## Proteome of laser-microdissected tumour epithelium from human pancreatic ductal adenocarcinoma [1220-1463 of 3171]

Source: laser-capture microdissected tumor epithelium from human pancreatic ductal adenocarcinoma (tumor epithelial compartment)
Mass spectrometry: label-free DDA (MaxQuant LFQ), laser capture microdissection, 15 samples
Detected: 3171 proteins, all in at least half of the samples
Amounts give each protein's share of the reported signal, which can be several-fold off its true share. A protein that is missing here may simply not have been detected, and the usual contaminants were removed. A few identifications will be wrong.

Symbol	Name	Abundance (ppm)	Seen in
AKAP12	A-kinase anchor protein 12	80	15/15
SNX6	Sorting nexin-6	80	15/15
LACTB	Serine beta-lactamase-like protein LACTB, mitochondrial	80	14/15
RPS27	Small ribosomal subunit protein eS27	80	15/15
GBP1/GBP3	Guanylate-binding protein 1	80	14/15
SH3BGRL3	SH3 domain-binding glutamic acid-rich-like protein 3	80	15/15
TMX1	Thioredoxin-related transmembrane protein 1	80	15/15
DDT/DDTL	D-dopachrome decarboxylase	80	15/15
CNP	2',3'-cyclic-nucleotide 3'-phosphodiesterase	80	15/15
BZW1	eIF5-mimic protein 2	80	15/15
RPL10/RPL10L	Large ribosomal subunit protein uL16	80	15/15
COX6B1	Cytochrome c oxidase subunit 6B1	79	14/15
UBA6	Ubiquitin-like modifier-activating enzyme 6	79	15/15
VPS4B/FIGNL1	Vacuolar protein sorting-associated protein 4B	79	15/15
RPL36	Large ribosomal subunit protein eL36	79	15/15
ARPC3	Actin-related protein 2/3 complex subunit 3	79	15/15
CPT1A	Carnitine O-palmitoyltransferase 1, liver isoform	79	15/15
GLO1	Lactoylglutathione lyase	79	15/15
GRIPAP1	GRIP1-associated protein 1	78	15/15
BPNT1	3'(2'),5'-bisphosphate nucleotidase 1	78	15/15
NCLN	BOS complex subunit NCLN	78	15/15
APOE	Apolipoprotein E	78	15/15
EIF1/EIF1B	Eukaryotic translation initiation factor 1	78	15/15
HSD17B2	17-beta-hydroxysteroid dehydrogenase type 2	78	13/15
SNRPD2	Small nuclear ribonucleoprotein Sm D2	78	15/15
MGST2	Microsomal glutathione S-transferase 2	78	13/15
CCDC6	Coiled-coil domain-containing protein 6	78	15/15
HUWE1	E3 ubiquitin-protein ligase HUWE1	78	15/15
CPNE1	Copine-1	78	15/15
HDHD3	Haloacid dehalogenase-like hydrolase domain-containing protein 3	78	15/15
LGALS9/LGALS9B/LGALS9C	Galectin-9	78	15/15
ACSL3	Fatty acid CoA ligase Acsl3	78	15/15
NDUFA13	NADH dehydrogenase [ubiquinone] 1 alpha subcomplex subunit 13	78	15/15
GNAI3/GNAT1/GNAT2/…	Guanine nucleotide-binding protein G(i) subunit alpha-3	77	15/15
EWSR1	RNA-binding protein EWS	77	15/15
USP29	Ubiquitin carboxyl-terminal hydrolase 29	77	14/15
PCBP2/PCBP3	Poly(rC)-binding protein 2	77	15/15
ATP5MF	ATP synthase F(0) complex subunit f, mitochondrial	77	15/15
CD9	CD9 antigen	77	12/15
ROCK1	Rho-associated protein kinase 1	77	15/15
MAP2K2	Dual specificity mitogen-activated protein kinase kinase 2	77	15/15
TXNRD1	Thioredoxin reductase 1, cytoplasmic	77	15/15
PSMA2	Proteasome subunit alpha type-2	76	15/15
MISP	Mitotic interactor and substrate of PLK1	76	13/15
STK24	Serine/threonine-protein kinase 24	76	15/15
ARPC5L	Actin-related protein 2/3 complex subunit 5-like protein	76	15/15
SMCHD1	Structural maintenance of chromosomes flexible hinge domain-containing protein 1	76	15/15
MAGOHB	Protein mago nashi homolog 2	76	15/15
TBL2	Transducin beta-like protein 2	76	15/15
SEC24D	Protein transport protein Sec24D	76	15/15
AIP	AH receptor-interacting protein	76	15/15
AK4	Adenylate kinase 4, mitochondrial	75	13/15
PTPN6	Tyrosine-protein phosphatase non-receptor type 6	75	15/15
TSG101	Tumor susceptibility gene 101 protein	75	15/15
RCN2	Reticulocalbin-2	75	15/15
CNN3	Calponin-3	75	15/15
SH3GLB1	Endophilin-B1	75	15/15
CAST	Calpastatin	75	15/15
TMT1A	Thiol S-methyltransferase TMT1A	75	14/15
TOP2B	DNA topoisomerase 2-beta	75	15/15
DIABLO	Diablo IAP-binding mitochondrial protein	75	14/15
FAM3C	Protein FAM3C	74	15/15
SUMO1	Small ubiquitin-related modifier 1	74	12/15
PREP	Prolyl endopeptidase	74	15/15
MIA3	Transport and Golgi organization protein 1 homolog	74	15/15
FARSA	Phenylalanine--tRNA ligase alpha subunit	74	15/15
ACSL1	Long-chain-fatty-acid--CoA ligase 1	74	14/15
RAB27B	Ras-related protein Rab-27B	73	15/15
PYCARD	Apoptosis-associated speck-like protein containing a CARD	73	15/15
PLXNB2	Plexin-B2	73	15/15
PABPC4/PABPC4L	Polyadenylate-binding protein 4	73	15/15
CMBL	Carboxymethylenebutenolidase homolog	73	15/15
PRTN3	Myeloblastin	72	12/15
RPS24	Small ribosomal subunit protein eS24	72	15/15
RHOG	Rho-related GTP-binding protein RhoG	72	15/15
CRIP2	Cysteine-rich protein 2	72	15/15
GET3	ATPase GET3	72	15/15
TINAGL1	Tubulointerstitial nephritis antigen-like	72	15/15
SERPINB9/SERPINB8	Serpin B9	72	15/15
TAP1	Antigen peptide transporter 1	72	14/15
STING1	Stimulator of interferon genes protein	72	15/15
AKR7A2	Aflatoxin B1 aldehyde reductase member 2	72	15/15
TAX1BP3	Tax1-binding protein 3	72	15/15
CYP2S1	Cytochrome P450 2S1	72	13/15
NDUFA10	NADH dehydrogenase [ubiquinone] 1 alpha subcomplex subunit 10, mitochondrial	72	15/15
RPL35A	Large ribosomal subunit protein eL33	72	13/15
MAPK3	Mitogen-activated protein kinase 3	71	15/15
SRRM2	Serine/arginine repetitive matrix protein 2	71	15/15
GLRX3	Glutaredoxin-3	71	15/15
AFDN	Afadin	71	15/15
PHGDH	D-3-phosphoglycerate dehydrogenase	71	15/15
LUC7L2	Putative RNA-binding protein Luc7-like 2	71	15/15
PLOD3	Multifunctional procollagen lysine hydroxylase and glycosyltransferase LH3	70	15/15
RCN3	Reticulocalbin-3	70	13/15
LAMA5	Laminin subunit alpha-5	70	15/15
USP9X	Ubiquitin carboxyl-terminal hydrolase 9X	70	15/15
HSPA6/HSPA7	Heat shock 70 kDa protein 6	70	11/15
PICALM	Phosphatidylinositol-binding clathrin assembly protein	70	15/15
BLVRA	Biliverdin reductase A	70	15/15
AP3D1	AP-3 complex subunit delta-1	70	15/15
COL18A1	Collagen alpha-1(XVIII) chain	70	13/15
PRKAG1/PRKAG2	5'-AMP-activated protein kinase subunit gamma-1	70	15/15
MYLK	Myosin light chain kinase, smooth muscle	70	15/15
COPS4	COP9 signalosome complex subunit 4	70	15/15
GRB2	Growth factor receptor-bound protein 2	70	15/15
SPINT1	Kunitz-type protease inhibitor 1	70	15/15
MRPL12	Large ribosomal subunit protein bL12m	70	15/15
ELOC	Elongin-C	69	15/15
GLB1/GLB1L	Beta-galactosidase	69	15/15
PYCR1	Pyrroline-5-carboxylate reductase 1, mitochondrial	69	15/15
DRG1	Developmentally-regulated GTP-binding protein 1	69	15/15
CDC42/RHOJ/RHOQ	Cell division control protein 42 homolog	69	15/15
SNRPA1	U2 small nuclear ribonucleoprotein A'	69	15/15
ILK	Scaffold protein ILK	69	15/15
CD44	CD44 antigen	69	15/15
CTSC	Dipeptidyl peptidase 1	69	15/15
RECQL	ATP-dependent DNA helicase Q1	68	15/15
FAF2	FAS-associated factor 2	68	15/15
SLC2A1	Solute carrier family 2, facilitated glucose transporter member 1	68	13/15
UBQLN1	Ubiquilin-1	68	15/15
SOD1	Superoxide dismutase [Cu-Zn]	68	14/15
RMDN3	Regulator of microtubule dynamics protein 3	68	12/15
COLGALT1	Procollagen galactosyltransferase 1	68	15/15
GMPS	GMP synthase [glutamine-hydrolyzing]	68	15/15
AP2M1	AP-2 complex subunit mu	68	15/15
MAP1S	Microtubule-associated protein 1S	67	15/15
SAFB	Scaffold attachment factor B1	67	15/15
RPS6KA3/RPS6KA6/MASTL/…	Ribosomal protein S6 kinase alpha-3	67	15/15
UBTF	Nucleolar transcription factor 1	67	15/15
LMCD1	LIM and cysteine-rich domains protein 1	67	14/15
SLC3A2	Amino acid transporter heavy chain SLC3A2	67	15/15
PSMB9	Proteasome subunit beta type-9	67	14/15
CDC42BPB	Serine/threonine-protein kinase MRCK beta	66	15/15
HPRT1	Hypoxanthine-guanine phosphoribosyltransferase	66	15/15
IDH3B	Isocitrate dehydrogenase [NAD] subunit beta, mitochondrial	66	15/15
DBN1	Drebrin	66	15/15
NAXE	NAD(P)H-hydrate epimerase	66	15/15
FAM98B	Protein FAM98B	66	15/15
CDC5L	Cell division cycle 5-like protein	66	15/15
OAS3	2'-5'-oligoadenylate synthase 3	66	14/15
NMES1	Normal mucosa of esophagus-specific gene 1 protein	66	13/15
CBR3	Carbonyl reductase [NADPH] 3	66	12/15
C4BPA	C4b-binding protein alpha chain	66	13/15
PDIA5	Protein disulfide-isomerase A5	66	15/15
GART	Trifunctional purine biosynthetic protein adenosine-3	66	15/15
TMEM205	Transmembrane protein 205	66	15/15
SLK	STE20-like serine/threonine-protein kinase	66	15/15
FAM162A	Protein FAM162A	66	15/15
ERLEC1	Endoplasmic reticulum lectin 1	66	15/15
GRHPR	Glyoxylate reductase/hydroxypyruvate reductase	66	15/15
CARS1	Cysteine--tRNA ligase, cytoplasmic	66	15/15
VWA5A	von Willebrand factor A domain-containing protein 5A	66	15/15
EIF2A	Eukaryotic translation initiation factor 2A	66	15/15
LAD1	Ladinin-1	65	15/15
ITIH4	Inter-alpha-trypsin inhibitor heavy chain H4	65	15/15
STX7	Syntaxin-7	65	15/15
BROX	BRO1 domain-containing protein BROX	65	15/15
MTA2	Metastasis-associated protein MTA2	65	14/15
MPST	3-mercaptopyruvate sulfurtransferase	65	15/15
PYGL	Glycogen phosphorylase, liver form	65	15/15
BCAP31	B-cell receptor-associated protein 31	65	15/15
DUOX2/DUOX1	Dual oxidase 2	65	11/15
ROCK2	Rho-associated protein kinase 2	65	15/15
SERPING1	Plasma protease C1 inhibitor	65	15/15
TUBB2A	Tubulin beta-2A chain	64	15/15
RALA	Ras-related protein Ral-A	64	15/15
PRKAR1A	cAMP-dependent protein kinase type I-alpha regulatory subunit	64	15/15
PSMD14	26S proteasome non-ATPase regulatory subunit 14	64	15/15
XRN2	5'-3' exoribonuclease 2	64	15/15
SRSF9	Serine/arginine-rich splicing factor 9	64	15/15
LAMTOR1	Ragulator complex protein LAMTOR1	64	15/15
SART3	Spliceosome associated factor 3, U4/U6 recycling protein	64	15/15
COMP	Cartilage oligomeric matrix protein	64	12/15
AGR3	Anterior gradient protein 3	64	12/15
IDE	Insulin-degrading enzyme	64	15/15
DNAJC5	DnaJ homolog subfamily C member 5	63	15/15
ADSS2/ADSS1	Adenylosuccinate synthetase isozyme 2	63	15/15
SERBP1	SERPINE1 mRNA-binding protein 1	63	15/15
RBM8A	RNA-binding protein 8A	63	15/15
GDA	Guanine deaminase	63	12/15
TESC	Calcineurin B homologous protein 3	63	13/15
PPP1R12A	Protein phosphatase 1 regulatory subunit 12A	63	15/15
PDS5B	Sister chromatid cohesion protein PDS5 homolog B	63	15/15
TXNDC12	Thioredoxin domain-containing protein 12	63	14/15
STAU1	Double-stranded RNA-binding protein Staufen homolog 1	63	15/15
ANP32E	Acidic leucine-rich nuclear phosphoprotein 32 family member E	63	15/15
DCPS	m7GpppX diphosphatase	63	15/15
ME2	NAD-dependent malic enzyme, mitochondrial	62	15/15
SYAP1	Synapse-associated protein 1	62	15/15
MIA2	Melanoma inhibitory activity protein 2	62	15/15
TOMM22	Mitochondrial import receptor subunit TOM22 homolog	62	15/15
CAD	Multifunctional protein CAD	62	15/15
BOLA2	BolA-like protein 2	62	15/15
OGN	Mimecan	62	15/15
SLC25A22/SLC25A18	Mitochondrial glutamate carrier 1	62	15/15
TIMP1	Metalloproteinase inhibitor 1	61	14/15
ACADS	Short-chain specific acyl-CoA dehydrogenase, mitochondrial	61	15/15
NASP	Nuclear autoantigenic sperm protein	61	15/15
PPM1G	Protein phosphatase 1G	61	15/15
HDAC1	Histone deacetylase 1	61	15/15
FEN1	Flap endonuclease 1	61	15/15
DDRGK1	DDRGK domain-containing protein 1	61	15/15
LCN2	Neutrophil gelatinase-associated lipocalin	61	13/15
CDK5RAP3	CDK5 regulatory subunit-associated protein 3	60	15/15
PRKRA	Interferon-inducible double-stranded RNA-dependent protein kinase activator A	60	14/15
UBE2L3	Ubiquitin-conjugating enzyme E2 L3	60	15/15
CLTB	Clathrin light chain B	60	13/15
CD55	Complement decay-accelerating factor	60	13/15
MUC13	Mucin-13	60	12/15
CYCS	Cytochrome c	60	15/15
ACSL4	Long-chain-fatty-acid--CoA ligase 4	60	15/15
ADH1C	Alcohol dehydrogenase 1C	60	8/15
RAB8A	Ras-related protein Rab-8A	60	15/15
EPS15L1	Epidermal growth factor receptor substrate 15-like 1	59	15/15
PSMD8	26S proteasome non-ATPase regulatory subunit 8	59	14/15
F11R	Junctional adhesion molecule A	59	15/15
ATP6V0A1	V-type proton ATPase 116 kDa subunit a 1	59	14/15
TCIRG1	V-type proton ATPase 116 kDa subunit a 3	59	15/15
SHTN1	Shootin-1	59	15/15
GRN	Progranulin	59	15/15
GALM	Galactose mutarotase	59	14/15
GSTM3	Glutathione S-transferase Mu 3	59	14/15
HMGCL	Hydroxymethylglutaryl-CoA lyase, mitochondrial	59	15/15
UNC45A	Protein unc-45 homolog A	59	15/15
RO60	RNA-binding protein RO60	59	15/15
PCCB	Propionyl-CoA carboxylase beta chain, mitochondrial	59	15/15
ATP6V0D1	V-type proton ATPase subunit d 1	59	15/15
CRK	Adapter molecule crk	59	15/15
OPLAH	5-oxoprolinase	59	15/15
SPATS2L	SPATS2-like protein	59	15/15
LAMA4	Laminin subunit alpha-4	58	15/15
TBCA	Tubulin-specific chaperone A	58	13/15
DYNC1LI2	Cytoplasmic dynein 1 light intermediate chain 2	58	15/15
SEC63	Translocation protein SEC63 homolog	58	15/15
GOLGA3	Golgin subfamily A member 3	58	14/15
SNX27	Sorting nexin-27	58	15/15
NDUFV2	NADH dehydrogenase [ubiquinone] flavoprotein 2, mitochondrial	58	15/15
NOP2	28S rRNA (cytosine(4447)-C(5))-methyltransferase	58	15/15
COL5A2	Collagen alpha-2(V) chain	58	12/15
C1QC	Complement C1q subcomponent subunit C	58	15/15
HMOX2	Heme oxygenase 2	58	15/15
KIAA1217	Sickle tail protein homolog	58	15/15
SRP9	Signal recognition particle 9 kDa protein	58	15/15
PSMD7	26S proteasome non-ATPase regulatory subunit 7	58	15/15